Title: ENO1 phosphopyruvate hydratase in Sus scrofa

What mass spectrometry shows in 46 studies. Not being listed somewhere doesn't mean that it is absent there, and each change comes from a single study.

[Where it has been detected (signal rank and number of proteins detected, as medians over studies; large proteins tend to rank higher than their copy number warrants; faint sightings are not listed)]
IPEC-J2 cells [no. 8 of 2000 (1 study)]
peripheral blood mononuclear cells [no. 11 of 2800 (1 study)]
IPEC-J2 cells (Sus scrofa with Salmonella enterica) [no. 11 of 2100 (1 study)]
pancreatic ductal organoids [no. 28 of 8300 (1 study)]
airway leukocytes [no. 17 of 2400 (1 study)]
caudate nucleus [no. 28 of 5100 (1 study)]
cecum [no. 27 of 3500 (1 study)]
cerebral cortex [no. 31 of 4600 (1 study)]
lung [no. 30 of 4200 (2 studies, 26 to 35)]
stomach fundus [no. 24 of 2400 (1 study)]
stomach pylorus [no. 28 of 3000 (1 study)]
jejunum [no. 19 of 1300 (1 study)]
oocytes [no. 24 of 1700 (1 study)]
anterior pituitary cells [no. 48 of 6400 (1 study)]
jejunum [no. 37 of 3500 (1 study)]
jejunum (Sus scrofa domesticus with Porcine epidemic diarrhea virus) [no. 23 of 1300 (1 study)]
granulosa cells [no. 42 of 3700 (2 studies, 22 to 62)]
longissimus dorsi muscle [no. 52 of 5100 (1 study)]
liver [no. 46 of 3700 (2 studies, 34 to 59)]
endometrium [no. 55 of 5100 (1 study)]
pancreas [no. 64 of 6500 (2 studies, 59 to 68)]
articular cartilage [no. 19 of 520 (1 study)]
ileum [no. 52 of 3300 (1 study)]
kidney [no. 53 of 3300 (1 study)]
lung lower lobe [no. 54 of 3200 (1 study)]
artery [no. 47 of 2100 (1 study)]
breast [no. 49 of 2200 (1 study)]
pituitary gland [no. 86 of 6400 (1 study)]
distal colon [no. 62 of 3200 (1 study)]
lung upper lobe [no. 64 of 2900 (1 study)]
lung [no. 81 of 4600 (1 study)]
duodenum [no. 72 of 3500 (1 study)]
proximal colon [no. 80 of 3500 (1 study)]
sperm [no. 55 of 1500 (2 studies, 54 to 56)]
heart left ventricle [no. 74 of 2400 (2 studies, 61 to 86)]
bladder urothelium [no. 35 of 490 (1 study)]
fermented sausage (Sus scrofa with Lactococcus lactis) [no. 83 of 1900 (1 study)]
skeletal muscle [no. 90 of 1900 (2 studies, 55 to 120)]
skeletal muscle [no. 78 of 780 (1 study)]
sperm [no. 120 of 1700 (1 study)]
blood plasma [no. 170 of 1000 (1 study)]
heart [no. 300 of 2400 (1 study)]
cerebrospinal fluid [no. 200 of 740 (1 study)]
glomerulus [no. 360 of 1400 (1 study)]

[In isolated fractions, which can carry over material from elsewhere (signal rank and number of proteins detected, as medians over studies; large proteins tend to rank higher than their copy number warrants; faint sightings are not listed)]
kidney, cytosol [no. 15 of 1600 (1 study)]
gastric parietal cells, stimulation-associated vesicles [no. 37 of 2400 (1 study)]
artery, decellularized extracellular matrix [no. 38 of 2400 (1 study)]
gastric parietal cells, tubulovesicles [no. 45 of 2400 (1 study)]
seminal plasma, extracellular vesicles [no. 39 of 1500 (4 studies, 34 to 120)]
liver, cytosol [no. 37 of 1300 (1 study)]
liver, microsomes [no. 59 of 1800 (1 study)]
liver, microsomes [no. 180 of 1600 (1 study)]
blood serum, depleted of abundant proteins [no. 100 of 390 (1 study)]
breast, decellularized extracellular matrix [no. 210 of 1300 (1 study)]

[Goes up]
abdominal sepsis with early APRV vs sham laparotomy, in blood plasma of female Yorkshire pigs depleted of abundant proteins, 36 h into the experiment: 1.8x (n=4)
6 months vs 0 months old, large-body Lijiang pigs, in longissimus dorsi muscle of large-body Lijiang pigs: 4.4x (n=3)
6 months vs 0 months old, small-body Lijiang pigs, in longissimus dorsi muscle of small-body Lijiang pigs: 4x (n=3)
storage at 4 C for 15 days vs fresh, in exudate from pork longissimus lumborum muscle, peptides below 10 kDa: 6.3x (n=3)